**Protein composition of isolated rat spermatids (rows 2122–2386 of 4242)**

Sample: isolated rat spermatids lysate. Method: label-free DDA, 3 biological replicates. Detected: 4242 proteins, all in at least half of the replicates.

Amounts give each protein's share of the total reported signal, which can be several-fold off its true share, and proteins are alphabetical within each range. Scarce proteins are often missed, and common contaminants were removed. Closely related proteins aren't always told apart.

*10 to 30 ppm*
gene,protein
1700016D06Rik,Uncharacterized protein
Aak1,AP2-associated protein kinase 1
Abcf1,ATP-binding cassette sub-family F member 1
Abhd11,Abhydrolase domain-containing 11
Actg1,"Actin, cytoplasmic 2"
Actrt2,Actin-related protein T2
Agpat3,Agpat3 protein
Akap1,"A-kinase anchor protein 1, mitochondrial"
Aldh5a1,"Aldehyde dehydrogenase family 5, subfamily A1"
Alg11,"ALG11, alpha-1,2-mannosyltransferase"
Alg2,"ALG2, alpha-1,3/1,6-mannosyltransferase"
Ankrd24,Ankyrin repeat domain 24
Anp32a,Acidic leucine-rich nuclear phosphoprotein 32 family member A
Anxa1,Annexin A1
Ap3m1,AP-3 complex subunit mu-1
Apex1,DNA repair nuclease/redox regulator APEX1
Appl2,DCC-interacting protein 13-beta
Aprt,Adenine phosphoribosyltransferase
Arfgap2,ADP-ribosylation factor GTPase-activating protein 2
Arhgap29,Rho GTPase activating protein 29
Arl8a,ADP-ribosylation factor-like GTPase 8A
Armcx3,Armadillo repeat-containing X-linked protein 3
Arsa,Arylsulfatase A
Asah1,Acid ceramidase
Ate1,Arginyl-tRNA--protein transferase 1
Atg4b,Cysteine protease ATG4B
Atp2b4,Plasma membrane calcium-transporting ATPase 4
Aup1,Lipid droplet-regulating VLDL assembly factor AUP1
Bcl2l13,BCL2-like 13
Bles03,UPF0696 protein C11orf68 homolog
Bst2,Bone marrow stromal antigen 2
Camlg,Guided entry of tail-anchored proteins factor CAMLG
Catsperg,Cation channel sperm associated auxiliary subunit gamma
Cbr1,Carbonyl reductase
Ccdc154,Coiled-coil domain-containing 154
Ccdc158,Coiled-coil domain-containing 158
Ccdc65,Coiled-coil domain-containing protein 65
Cd47,Leukocyte surface antigen CD47
Cdyl,Chromodomain Y-like protein
Cetn4,Centrin 4
Cfap206,Cilia- and flagella-associated protein 206
Chmp4bl1,Chromatin-modifying protein 4B-like 1
CK049_RAT,UPF0705 protein C11orf49 homolog
Clcn5,H(+)/Cl(-) exchange transporter 5
Cnnm4,Metal transporter CNNM4
Cnot10,CCR4-NOT transcription complex subunit 10
Cnot7,"CCR4-NOT transcription complex, subunit 7"
Coq3,"Ubiquinone biosynthesis O-methyltransferase, mitochondrial"
Coq8a,"Atypical kinase COQ8A, mitochondrial"
Cpd,Carboxypeptidase D
Crem,cAMP-responsive element modulator
Crkl,Crk-like protein
Csnk2a1,Casein kinase II subunit alpha
Ctbp2,C-terminal-binding protein 2
Cylc2,Cylicin 2
Daw1,Uncharacterized protein
Ddx39a,ATP-dependent RNA helicase DDX39A
Ddx43,DEAD-box helicase 43
Dhx30,ATP-dependent RNA helicase DHX30
Dnajb2,DnaJ heat shock protein family (Hsp40) member B2
Dnttip1,Deoxynucleotidyltransferase terminal-interacting protein 1
Dohh,Deoxyhypusine hydroxylase
Donson,Downstream neighbor of SON
Dpp7,Dipeptidyl peptidase 2
Dpysl2,Dihydropyrimidinase-related protein 2
Dtymk,Deoxythymidylate kinase
Dusp3,Dual-specificity phosphatase 3
Dvl2,Dishevelled segment polarity protein 2
Dyx1c1,Dyslexia susceptibility 1 candidate gene 1 protein homolog
Echdc1,Ethylmalonyl-CoA decarboxylase
Eci2,Enoyl-CoA delta isomerase 2
Eea1,Early endosome antigen 1
Efcab5,EF-hand calcium-binding domain 5
Eif3g,Eukaryotic translation initiation factor 3 subunit G
Eif3j,Eukaryotic translation initiation factor 3 subunit J
Eif3l,"Eukaryotic translation initiation factor 3, subunit 6 interacting protein"
Eif3m,Eukaryotic translation initiation factor 3 subunit M
Eml2,Echinoderm microtubule-associated protein-like 2
Enthd1,ENTH domain-containing 1
Erap1,Endoplasmic reticulum aminopeptidase 1
Ergic1,Endoplasmic reticulum-golgi intermediate compartment 1
Ergic2,ERGIC and golgi 2
Ero1a,ERO1-like protein alpha
Exoc7,Exocyst complex component 7
Faf1,FAS-associated factor 1
Fam114a2,Uncharacterized protein
Fam13b,"Family with sequence similarity 13, member B"
Fam169a,"Family with sequence similarity 169, member A"
Fam170a,Fam170a protein
Fam175b,"Family with sequence similarity 175, member B"
Fam78a,"Family with sequence similarity 78, member A"
Fbxo7,F-box only protein 7
Fhl4,Fhl4 protein
Fsd1l,Fibronectin type III and SPRY domain-containing 1-like
Fuk,Fucokinase
G3bp2,G3BP stress granule assembly factor 2
Gabpa,"GA repeat binding protein, alpha (Predicted)"
Galk2,N-acetylgalactosamine kinase
Gclc,Glutamate--cysteine ligase catalytic subunit
Glb1l3,Beta-galactosidase
Glg1,Golgi apparatus protein 1
Gmds,"GDP-mannose 4, 6-dehydratase"
Grhpr,Glyoxylate and hydroxypyruvate reductase
Gsta6,Glutathione S-transferase A6
Gtpbp1,GTP-binding protein 1
Hadh,"Hydroxyacyl-coenzyme A dehydrogenase, mitochondrial"
Haus1,HAUS augmin-like complex subunit 1
Hdac1,Histone deacetylase 1
Hdac6,Histone deacetylase
Heatr5b,HEAT repeat-containing 5B
Hint3,Histidine triad nucleotide-binding protein 3
Hm13,"Histocompatibility 13 (Predicted), isoform CRA_d"
Hmgb2,High mobility group protein B2
Hn1l,HN1-like protein
Hnrnpa3,Heterogeneous nuclear ribonucleoprotein A3
Hnrnpr,Heterogeneous nuclear ribonucleoprotein R
Hnrnpul2,Heterogeneous nuclear ribonucleoprotein U-like 2
Hsd17b11,Estradiol 17-beta-dehydrogenase 11
Hspa13,Heat shock 70 kDa protein 13
Hspbp1,Hsp70-binding protein 1
Ide,Insulin-degrading enzyme
Inha,Inhibin alpha chain
Inppl1,"Phosphatidylinositol 3,4,5-trisphosphate 5-phosphatase 2"
Iqce,IQ motif-containing E
Itgav,Integrin subunit alpha V
Kif1b,Kinesin-like protein KIF1B
Kif2b,Kinesin-like protein KIF2B
Lama1,Laminin subunit alpha 1
Lamb1,Laminin subunit beta 1
Letm1,Mitochondrial proton/calcium exchanger protein
LOC100360647,40S ribosomal protein S30
LOC100362432,Mitochondrial import inner membrane translocase subunit TIM23
LOC102551929,Melanoma-associated antigen G1-like
LOC103694869,Isochorismatase domain-containing protein 1
Lrwd1,Leucine-rich repeats and WD repeat domain-containing 1
Maats1,MYCBP-associated and testis-expressed 1
Macrod1,LRP16 protein
Maip1,"m-AAA protease-interacting protein 1, mitochondrial"
Map1b,Microtubule-associated protein 1B
Map1s,Microtubule-associated protein 1S
Map2k1,Dual-specificity mitogen-activated protein kinase kinase 1
Mapk1,Mitogen-activated protein kinase 1
Marc2,Mitochondrial amidoxime reducing component 2
March5,Membrane-associated ring finger (C3HC4) 5
Mcts1,Malignant T-cell-amplified sequence
Mfn1,Mitofusin-1
Mfn2,Mitofusin-2-like
Mgst1,Microsomal glutathione S-transferase
Moap1,Modulator of apoptosis 1
Mpc2,Mitochondrial pyruvate carrier 2
Mrgbp,MRG/MORF4L-binding protein
Mroh1,Maestro heat-like repeat family member 1
Naa16,"N(alpha)-acetyltransferase 16, NatA auxiliary subunit"
Nagk,N-acetyl-D-glucosamine kinase
Nat9,N-acetyltransferase 9
Ndufaf7,"Protein arginine methyltransferase NDUFAF7, mitochondrial"
Nedd4,E3 ubiquitin-protein ligase NEDD4
Nek9,NIMA-related kinase 9
Nelfa,Negative elongation factor complex member A
Nfu1,"Histone cell cycle regulation defective interacting protein 5 (Predicted), isoform CRA_a"
Npl,N-acetylneuraminate lyase
Ntmt1,N-terminal Xaa-Pro-Lys N-methyltransferase 1
Nudt21,Cleavage and polyadenylation specific factor 5
Nudt5,ADP-sugar pyrophosphatase
Nup98,Nuclear pore complex protein Nup98-Nup96
Odf1,Outer dense fiber protein 1
Oxsr1,Oxidative-stress responsive 1 (Predicted)
P4ha1,Prolyl 4-hydroxylase subunit alpha-1
Pak2,Serine/threonine-protein kinase PAK 2
Pam,Peptidylglycine alpha-amidating monooxygenase
Pank4,Pantothenate kinase 4
Papola,Poly (A) polymerase alpha
Pcyox1,Prenylcysteine oxidase 1
Pds5b,Sister chromatid cohesion protein PDS5 homolog B
Pdxk,Pyridoxal kinase
Pex3,Peroxisomal biogenesis factor 3
Pih1d2,PIH1 domain-containing 2
Pin1,Peptidyl-prolyl cis-trans isomerase
Pkmyt1,Pkmyt1 protein
Plbd2,Putative phospholipase B-like 2
Pnpla8,Calcium-independent phospholipase A2-gamma
Polr1c,Polymerase (RNA) I polypeptide C
Polr2a,DNA-directed RNA polymerase subunit
Ppm1j,Protein phosphatase 1J
Ppp1ca,Serine/threonine-protein phosphatase PP1-alpha catalytic subunit
Ppp1r12c,"Protein phosphatase 1, regulatory subunit 12C"
Ppp2r5e,"Protein phosphatase 2 regulatory subunit B', epsilon"
Ppp4r3a,"Protein phosphatase 4, regulatory subunit 3A"
Prcc,Papillary renal cell carcinoma (Translocation-associated) (Predicted)
Prkag2,Protein kinase AMP-activated non-catalytic subunit gamma 2
Prp2l1,Proline rich protein 2-like 1
Pus7,Pseudouridylate synthase 7
Pycr3,Pyrroline-5-carboxylate reductase 3
Qrich1,Glutamine-rich 1
Rab5a,Ras-related protein Rab-5A
Rabggta,Geranylgeranyl transferase type-2 subunit alpha
Rad21,RAD21 cohesin complex component
Ralb,Ras-related protein Ral-B
Ralgapa1,Ral GTPase-activating protein subunit alpha-1
Ranbp6,RAN-binding protein 6
Rars2,"Arginyl-tRNA synthetase 2, mitochondrial"
Rassf4,Ras association domain-containing protein 4
Rbm17,RNA binding motif protein 17
Rfc2,Replication factor C subunit 2
RGD1307595,Enhancer of rudimentary homolog
RGD1310335,Similar to RIKEN cDNA C330027C09
RGD1561310,Uncharacterized protein
Rhpn2,"Rhophilin, Rho GTPase binding protein 2 (Predicted)"
Rnf220,Ring finger protein 220
Rp2,Retinitis pigmentosa 2 (X-linked recessive)
Rpgr,Retinitis pigmentosa GTPase regulator
Rpl17,60S ribosomal protein L17
Rpl7a,"RCG45476, isoform CRA_d"
Rps6ka3,Ribosomal protein S6 kinase
Rras2,RAS related 2
Sbds,Ribosome maturation protein SBDS
Sdhc,Succinate dehydrogenase complex subunit C
Sec23a,"Sec23 homolog A, coat complex II component"
Sec24b,"SEC24 homolog B, COPII coat complex component"
Sephs1,Selenophosphate synthetase 1
Setx,Senataxin
Sf1,Splicing factor 1
Slc25a1,"Tricarboxylate transport protein, mitochondrial"
Slk,"RCG57812, isoform CRA_b"
Smpdl3b,"Sphingomyelin phosphodiesterase, acid-like 3B"
Smyd4,SET and MYND domain containing 4 (Predicted)
Snrnp40,Small nuclear ribonucleoprotein U5 subunit 40
Snrpd3,"RCG60635, isoform CRA_b"
Snw1,SNW domain-containing 1
Snx5,Sorting nexin-5
Sort1,Sortilin
Spast,Spastin
Sqstm1,Sequestosome-1
Src,Proto-oncogene tyrosine-protein kinase Src
Srrm1,Serine and arginine repetitive matrix 1
Srsf5,Serine/arginine-rich splicing factor 5
Stat3,Signal transducer and activator of transcription 3
Stx17,Syntaxin-17
Stxbp2,"Syntaxin binding protein 2, isoform CRA_b"
Taf9b,Transcription initiation factor TFIID subunit 9B
Tbc1d23,"TBC1 domain family, member 23"
Tbl1xr1,Transducin (Beta)-like 1X-linked receptor 1 (Predicted)
Tcof1,Treacle ribosome biogenesis factor 1
Tex264,Testis expressed 264
Thumpd1,THUMP domain containing 1
Tmem33,Transmembrane protein 33
Tmem41b,Transmembrane protein 41B
Tmem43,Transmembrane protein 43
Tmprss12,"Transmembrane protease, serine 12"
Traf2,Tnf receptor-associated factor 2
Trim32,Tripartite motif protein 32
Triobp,TRIO and F-actin binding protein
Tst,Thiosulfate sulfurtransferase
Ttc19,"Tetratricopeptide repeat protein 19, mitochondrial"
Ttc5,Tetratricopeptide repeat protein 5
Upf2,UPF2 regulator of nonsense transcripts homolog (yeast)
Usp39,"Ubiquitin specific protease 39 (Predicted), isoform CRA_b"
Usp4,Ubiquitin carboxyl-terminal hydrolase
Vps16,VPS16 CORVET/HOPS core subunit
Wdr18,"RCG29171, isoform CRA_a"
Wdr33,WD repeat domain 33
Wdr60,WD repeat domain 60
Xrcc1,DNA repair protein XRCC1
Yif1a,Yip1 interacting factor homolog (S. cerevisiae)
Zfp655,Zinc finger protein 655